Homo sapiens AGPAT3, 1-acyl-sn-glycerol-3-phosphate acyltransferase gamma (entries 1 to 259 of 518)

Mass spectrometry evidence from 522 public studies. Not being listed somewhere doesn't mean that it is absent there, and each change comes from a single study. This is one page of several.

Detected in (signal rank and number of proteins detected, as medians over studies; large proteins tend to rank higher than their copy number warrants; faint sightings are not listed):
* metastatic pancreatic ductal adenocarcinoma tumor	rank 660 of 7000 (1 study)
* chorionic villi	rank 360 of 1500 (1 study)
* jejunal enterocytes	rank 900 of 6200 (1 study)
* kidney tubulointerstitium	rank 1000 of 6800 (1 study)
* pleura	rank 990 of 5500 (1 study)
* liver spheroids	rank 1100 of 5900 (1 study)
* retina	rank 970 of 4100 (2 studies, 860 to 1100)
* kidney	rank 1100 of 4200 (4 studies, 860 to 1600)
* proximal tubular epithelial cells	rank 1400 of 6400 (1 study)
* kidney cortex	rank 1200 of 4600 (2 studies)
* T2 cells	rank 1200 of 4700 (1 study)
* OV231 cells	rank 1600 of 7200 (1 study)
* kidney organoids	rank 1300 of 4200 (1 study)
* pheochromocytoma cells	rank 1200 of 3600 (1 study)
* jejunal mucosa	rank 1600 of 6400 (1 study)
* decidua	rank 930 of 1900 (1 study)
* skeletal muscle	rank 1400 of 4200 (5 studies, 1200 to 2100)
* N/TERT-1 keratinocytes	rank 1800 of 6900 (1 study)
* hepatocytes	rank 1300 of 3500 (7 studies, 1100 to 2000)
* pericytes	rank 1800 of 6500 (1 study)
* valve interstitial cells	rank 2000 of 7600 (1 study)
* prefrontal cortex	rank 2100 of 8500 (1 study)
* white matter	rank 1700 of 5200 (2 studies, 1500 to 1800)
* Flp-In T-REx 293 cells	rank 2100 of 8300 (1 study)
* JJN-3 cells	rank 2100 of 8400 (1 study)
* anterior lens capsule	rank 1700 of 5500 (1 study)
* mature monocyte-derived dendritic cells	rank 1500 of 3800 (1 study)
* astrocytes	rank 1800 of 5600 (1 study)
* induced hepatocytes	rank 1900 of 5900 (1 study)
* cerebellum	rank 1500 of 3700 (2 studies, 1300 to 1600)
* iPSC-derived astrocytes	rank 2100 of 6800 (4 studies, 1500 to 4700)
* primary hepatocytes	rank 1800 of 5400 (2 studies, 1600 to 2100)
* prostate cancer organoids	rank 2100 of 7100 (1 study)
* HMy2.C1R cells	rank 2200 of 7700 (1 study)
* OVCAR-3 cells	rank 2400 of 8700 (2 studies, 1300 to 3500)
* Purkinje cells	rank 1500 of 3400 (1 study)
* olfactory bulb	rank 1500 of 3300 (1 study)
* brainstem	rank 1600 of 4000 (1 study)
* LGG275 astrocytoma cells	rank 1900 of 5300 (1 study)
* sperm	rank 1900 of 5000 (4 studies, 1300 to 3100)
* dentate gyrus	rank 1900 of 4900 (1 study)
* blood	rank 1600 of 3400 (1 study)
* retinal pigment epithelium	rank 2300 of 7100 (1 study)
* MRC-5 cells	rank 2100 of 5900 (1 study)
* dermal microvascular endothelial cells	rank 2200 of 6500 (1 study)
* iPSC-derived retinal pigment epithelium	rank 2400 of 7600 (1 study)
* coronary artery smooth muscle cells	rank 1700 of 4000 (1 study)
* NUGC-4 cells	rank 1300 of 2300 (1 study)
* liver	rank 1900 of 4800 (18 studies, middle half 1800 to 2200)
* MRC-5 cells (Homo sapiens with Simian adenovirus Y25 with Severe acute respiratory syndrome coronavirus 2)	rank 2100 of 5900 (1 study)
* intermediate monocytes	rank 1800 of 4100 (1 study)
* astrocytes (Homo sapiens with Human immunodeficiency virus 1 with Severe acute respiratory syndrome coronavirus 2)	rank 2100 of 5600 (1 study)
* mesangial cells	rank 2300 of 6800 (1 study)
* astrocytes (Homo sapiens with Severe acute respiratory syndrome coronavirus 2)	rank 2100 of 5600 (1 study)
* adrenal gland	rank 2400 of 6900 (2 studies, 1500 to 3200)
* kidney tubular epithelial cells	rank 2700 of 9200 (1 study)
* HFF-1 cells	rank 2400 of 7200 (2 studies, 1900 to 2900)
* BT-20 cells	rank 2600 of 8100 (1 study)
* interventricular septum	rank 2100 of 5400 (1 study)
* breast tumor	rank 2300 of 6700 (1 study)
* Mast97 cells	rank 2700 of 8700 (1 study)
* kidney tubules	rank 2000 of 5000 (1 study)
* cerebral cortex	rank 2100 of 5500 (4 studies, 1600 to 4400)
* bile duct	rank 1900 of 4600 (1 study)
* hepatocyte spheroids	rank 1600 of 3200 (3 studies, 1500 to 2100)
* heart left ventricle	rank 2400 of 6800 (2 studies, 2200 to 2600)
* medulla oblongata	rank 1600 of 2900 (1 study)
* hippocampus	rank 2000 of 4700 (2 studies, 1700 to 2300)
* DAOY cells	rank 2500 of 7000 (1 study)
* pericytes (Homo sapiens with Human immunodeficiency virus 1 with Severe acute respiratory syndrome coronavirus 2)	rank 2400 of 6500 (1 study)
* KCNR cells	rank 2800 of 8700 (1 study)
* SET-2 cells	rank 2300 of 5900 (1 study)
* hippocampal graft (Homo sapiens with Mus musculus)	rank 2600 of 7600 (1 study)
* substantia nigra	rank 2100 of 5000 (2 studies, 2100 to 2200)
* pericytes (Homo sapiens with Severe acute respiratory syndrome coronavirus 2)	rank 2400 of 6500 (1 study)
* microglia	rank 2600 of 7200 (1 study)
* mature monocyte-derived dendritic cells (Homo sapiens with human herpesvirus 1)	rank 1900 of 3800 (1 study)
* MAST109 cells	rank 2800 of 8700 (1 study)
* A673 cells	rank 2400 of 6300 (1 study)
* SeAx cells	rank 1800 of 3500 (1 study)
* mesenchymal stem cells	rank 2500 of 6300 (3 studies, 1900 to 4100)
* MCF10A cells	rank 2700 of 7300 (4 studies, 350 to 4100)
* monocyte-derived mature dendritic cells	rank 1900 of 3900 (1 study)
* testis	rank 2400 of 5700 (1 study)
* skeletal muscle fibers	rank 1700 of 2800 (2 studies, 1200 to 2200)
* temporal cortex	rank 2200 of 4800 (2 studies, 2100 to 2300)
* bone marrow plasma cells	rank 2400 of 5900 (1 study)
* blood platelets	rank 1900 of 3700 (2 studies, 1700 to 2100)
* monocyte-derived macrophages	rank 2400 of 5700 (6 studies, 890 to 3400)
* CD4+ CAR-T cells	rank 2300 of 5100 (1 study)
* differentiated neural progenitor cells	rank 2500 of 5900 (1 study)
* HL-60 cells	rank 2400 of 5700 (1 study)
* NCI-H929 cells	rank 3000 of 8500 (1 study)
* UT-7 cells	rank 2500 of 5900 (1 study)
* CA1 region of hippocampus	rank 2400 of 5300 (1 study)
* diffuse intrinsic pontine glioma cells	rank 1900 of 3300 (1 study)
* telencephalic organoids	rank 2500 of 5900 (1 study)
* SW1463 cells	rank 3000 of 8600 (1 study)
* HT-29 cells	rank 3100 of 9100 (3 studies, 1900 to 4400)
* fibroblasts (Homo sapiens with Human betaherpesvirus 5)	rank 2700 of 6900 (1 study)
* left ventricle myocardium	rank 1700 of 2700 (1 study)
* RT-112 cells	rank 1700 of 2600 (1 study)
* CD4+ T cells	rank 2900 of 7700 (2 studies, 1700 to 4200)
* monocyte-derived mature dendritic cells (Homo sapiens with Human alphaherpesvirus 1)	rank 2100 of 3900 (1 study)
* myocardium	rank 2600 of 6000 (1 study)
* 22Rv1 cells	rank 2700 of 6300 (4 studies, 1800 to 3500)
* exocrine pancreas parenchyma	rank 2600 of 5900 (1 study)
* mature monocyte-derived dendritic cells (Homo sapiens with human herpesvirus 2)	rank 2100 of 3800 (1 study)
* monocyte-derived mature dendritic cells (Homo sapiens with Human alphaherpesvirus 2)	rank 2100 of 3900 (1 study)
* iPSC-derived microglia	rank 2700 of 6500 (3 studies, 1800 to 3900)
* hepatic stellate cells	rank 2700 of 6400 (1 study)
* colorectal tumor	rank 3000 of 8000 (2 studies, 2000 to 4100)
* anus	rank 1700 of 2600 (1 study)
* VCaP cells	rank 2700 of 6300 (2 studies, 2400 to 3000)
* entorhinal cortex	rank 2400 of 4800 (1 study)
* HepG2 cells	rank 2900 of 7400 (14 studies, middle half 2300 to 4000)
* OCI-Ly1 cells	rank 3000 of 7900 (1 study)
* brain microvascular endothelial cells	rank 2800 of 6500 (2 studies, 2700 to 2800)
* exocrine pancreas	rank 2600 of 5800 (2 studies, 1800 to 3400)
* lung tumor	rank 2800 of 6800 (2 studies, 2300 to 3300)
* MM6 cells	rank 2700 of 5900 (1 study)
* craniopharyngioma	rank 2100 of 3600 (1 study)
* Hs 578T cells	rank 2600 of 5800 (1 study)
* synovial membrane	rank 2900 of 7000 (1 study)
* ileum	rank 2100 of 3500 (1 study)
* iPSC-derived cardioids	rank 2400 of 4600 (1 study)
* ME-1 cells	rank 2700 of 5800 (1 study)
* MCF7 and T47D cells	rank 3000 of 7400 (1 study)
* fibroblasts (Homo sapiens with Murine respirovirus)	rank 3000 of 7300 (1 study)
* granulosa cells	rank 2700 of 5700 (1 study)
* colorectal cancer organoids	rank 2800 of 6300 (2 studies, 2200 to 3400)
* HaCaT cells	rank 3200 of 8400 (3 studies, 3000 to 5300)
* PEO1 cells	rank 2800 of 6300 (1 study)
* low-grade serous ovarian cancer cells	rank 2100 of 3400 (1 study)
* heart	rank 2400 of 4300 (2 studies, 1700 to 3000)
* thoracic aorta	rank 3000 of 6800 (1 study)
* jejunal enteroids	rank 2900 of 6700 (1 study)
* tumor	rank 2800 of 6200 (1 study)
* KM12L4a cells	rank 2700 of 5600 (1 study)
* perirhinal cortex	rank 2500 of 4900 (1 study)
* brain	rank 2500 of 4900 (4 studies, 1400 to 3800)
* high-grade glioma	rank 2500 of 4600 (1 study)
* fibroblasts	rank 3100 of 7000 (4 studies, 2300 to 3800)
* HUVEC	rank 3400 of 8500 (3 studies, 2000 to 4200)
* 3D bone model	rank 2100 of 3300 (1 study)
* ARPE-19 cells	rank 3400 of 8300 (1 study)
* iPSC-derived cortical neurons	rank 2500 of 4600 (1 study)
* MCF7-TR cells	rank 2100 of 3100 (1 study)
* T24 cells	rank 3300 of 7700 (2 studies, 2900 to 3600)
* intestinal organoid monolayers (Homo sapiens with microbial community)	rank 3000 of 6300 (1 study)
* SD-1 cells	rank 2800 of 5700 (1 study)
* iPSC-derived astrocytes (Homo sapiens with JC polyomavirus)	rank 3200 of 7600 (1 study)
* Capan-2 cells	rank 2600 of 4900 (1 study)
* Huh7 cells (Homo sapiens with MERS coronavirus)	rank 3100 of 6900 (1 study)
* pancreatic stroma	rank 2800 of 5300 (1 study)
* HFFF-TERT fibroblasts (Homo sapiens with Vaccinia virus)	rank 3200 of 6900 (2 studies, 2800 to 3600)
* HFFF-TERT fibroblasts	rank 3200 of 6900 (2 studies, 2700 to 3600)
* pancreas	rank 3000 of 6300 (2 studies, 2600 to 3400)
* LS180 cells	rank 4000 of 11000 (1 study)
* GSC456 glioblastoma stem cells	rank 3200 of 7000 (1 study)
* left ventricle	rank 3000 of 6200 (3 studies, 2900 to 3200)
* T cells	rank 2800 of 5300 (2 studies, 2400 to 3100)
* BT-474 cells	rank 3400 of 7700 (2 studies, 2900 to 3900)
* lung	rank 3600 of 8800 (3 studies, 2500 to 3600)
* SK-OV-3 cells	rank 2700 of 4900 (1 study)
* skin tumor	rank 3100 of 6500 (1 study)
* iPSC-derived macrophages	rank 2800 of 5300 (1 study)
* NCI-H660 cells	rank 3800 of 9500 (1 study)
* HFF-1 cells (Homo sapiens with Human betaherpesvirus 5)	rank 2800 of 5100 (1 study)
* parietal cortex	rank 2400 of 3700 (1 study)
* SKOV3-IP1 cells	rank 3100 of 6300 (1 study)
* gastric cancer cell lines	rank 3400 of 7500 (1 study)
* cerebral organoids	rank 3300 of 7300 (2 studies, 2200 to 4500)
* SH-SY5Y cells	rank 3600 of 8400 (9 studies, middle half 3300 to 4100)
* bronchial epithelial cells	rank 2400 of 3700 (1 study)
* urothelial tumor cells	rank 2400 of 3700 (1 study)
* pancreatic tumor	rank 3500 of 8200 (2 studies, 2700 to 4400)
* pancreatic cancer cells	rank 3300 of 7000 (2 studies, 3200 to 3400)
* SNU-C5 cells (Homo sapiens with Escherichia coli)	rank 3700 of 9100 (1 study)
* hepatocyte-like cells	rank 2200 of 3300 (1 study)
* skin	rank 2700 of 4700 (3 studies, 810 to 3100)
* urothelial tumoroids	rank 2400 of 3800 (1 study)
* subcutaneous adipose tissue	rank 2700 of 4800 (2 studies, 2300 to 3100)
* Tig120 fibroblasts	rank 2300 of 3500 (1 study)
* cultured cancer cells	rank 3600 of 8300 (1 study)
* MOLM-13 cells	rank 3500 of 7600 (2 studies, 3400 to 3500)
* colon goblet cells	rank 3300 of 6800 (1 study)
* peripheral blood mononuclear cells	rank 3200 of 6300 (3 studies, 2400 to 3700)
* NB1 cells	rank 3600 of 8300 (2 studies, 3300 to 4000)
* Hep3B2.1-7 cells	rank 3200 of 6600 (1 study)
* neural progenitor cells	rank 3000 of 5700 (1 study)
* platelets	rank 2500 of 3800 (2 studies, 2200 to 2700)
* pancreatic islets	rank 3100 of 5800 (2 studies, 1600 to 4600)
* melanoma	rank 3500 of 7300 (3 studies, 2700 to 4000)
* bone marrow mesenchymal stromal cells	rank 3100 of 5800 (1 study)
* nasal epithelium ALI culture (Homo sapiens with Severe acute respiratory syndrome coronavirus 2)	rank 2700 of 4300 (1 study)
* HaCaT cells (Homo sapiens with Human alphaherpesvirus 1)	rank 3100 of 5800 (1 study)
* SNU-C5 cells	rank 3600 of 8000 (1 study)
* KM12 cells	rank 3300 of 6700 (1 study)
* Mono-Mac-6 cells	rank 3200 of 6000 (1 study)
* macrophages	rank 2500 of 3900 (1 study)
* T-REx-293 cells	rank 3900 of 8900 (1 study)
* occipital cortex	rank 2500 of 3800 (1 study)
* 2-cell embryo	rank 3200 of 6100 (1 study)
* liver endothelial cells	rank 3800 of 8400 (1 study)
* embryonic stem cells	rank 3500 of 7200 (1 study)
* premotor cortex	rank 2500 of 3700 (1 study)
* left atrium	rank 3000 of 5300 (1 study)
* Huh7 cells (Homo sapiens with SARS coronavirus)	rank 3300 of 6500 (1 study)
* skin organoid epidermis	rank 3500 of 7100 (1 study)
* nasal epithelium ALI culture	rank 2700 of 4300 (1 study)
* right atrial appendage	rank 2600 of 3900 (1 study)
* osteoblasts	rank 3500 of 7100 (1 study)
* iPSC-derived dopaminergic neurons	rank 3900 of 8800 (1 study)
* SW1990 cells	rank 3500 of 7000 (1 study)
* Kasumi-1 cells	rank 3000 of 5200 (2 studies, 2400 to 3600)
* AML blasts	rank 3200 of 5800 (2 studies, 3100 to 3300)
* liver metastasis	rank 3500 of 7000 (1 study)
* MV4-11 cells	rank 3800 of 8400 (2 studies, 3300 to 4300)
* iPSC-derived neural cells	rank 3800 of 8300 (1 study)
* liver sinusoidal endothelial cells	rank 3500 of 6800 (1 study)
* right atrium	rank 3100 of 5300 (1 study)
* LNCaP cells	rank 3400 of 6400 (4 studies, 2400 to 4200)
* neurons	rank 3200 of 5800 (1 study)
* cardiac endothelial cells	rank 3900 of 8400 (1 study)
* colon	rank 2800 of 4400 (3 studies, 2300 to 3500)
* KG-1 cells	rank 3300 of 6000 (1 study)
* blood outgrowth endothelial cells	rank 3900 of 8300 (1 study)
* Caco-2 cells	rank 3400 of 6300 (2 studies, 1900 to 4800)
* AGS cells	rank 3400 of 6500 (2 studies, 3200 to 3700)
* glioblastoma cells	rank 3600 of 7200 (3 studies, 2200 to 4900)
* cervical squamous cell carcinoma cells	rank 3400 of 6300 (1 study)
* MDA-MB-231 cells	rank 3600 of 7000 (7 studies, 590 to 5400)
* EOL-1 cells	rank 3300 of 5900 (1 study)
* cholangiocytes	rank 3700 of 7500 (1 study)
* skin-derived mast cells	rank 2700 of 4100 (1 study)
* foreskin fibroblasts	rank 3000 of 4800 (1 study)
* SW480 cells	rank 3700 of 7400 (6 studies, 2400 to 4600)
* GP2d cells	rank 3400 of 6200 (1 study)
* double-positive cells	rank 3300 of 5800 (1 study)
* PC-3 cells	rank 3800 of 7500 (5 studies, 1200 to 5000)
* lung endothelial cells	rank 4000 of 8500 (1 study)
* A549-ACE2 cells (Homo sapiens with Severe acute respiratory syndrome coronavirus 2)	rank 3500 of 6300 (1 study)
* THP-1 macrophages	rank 3300 of 5600 (4 studies, 2500 to 4300)
* Ishikawa cells	rank 3600 of 6800 (1 study)
* endothelial colony forming cells	rank 4000 of 8300 (1 study)
* dermal fibroblasts	rank 3400 of 5900 (5 studies, 2800 to 5700)
* occipital artery	rank 2800 of 4200 (1 study)
* SNU-423 cells	rank 3600 of 6600 (1 study)
* DLD-1 cells	rank 4200 of 9300 (2 studies, 4100 to 4400)
* A549-ACE2 cells	rank 3500 of 6300 (1 study)
* CD4+CCR6+ T cells	rank 3100 of 5000 (1 study)
* cultured adipocytes	rank 3400 of 6000 (1 study)
* A375 cells	rank 3800 of 7500 (2 studies, 2700 to 5000)
* A549 cells (Homo sapiens with Influenza A virus)	rank 4200 of 8800 (2 studies, 3800 to 4600)
* mobilized peripheral blood CD34+ cells	rank 4100 of 8300 (1 study)
* enteroids	rank 3500 of 6300 (1 study)
* MM.1S cells	rank 3700 of 6800 (3 studies, 3300 to 3800)
* KG-1a cells	rank 3500 of 6000 (1 study)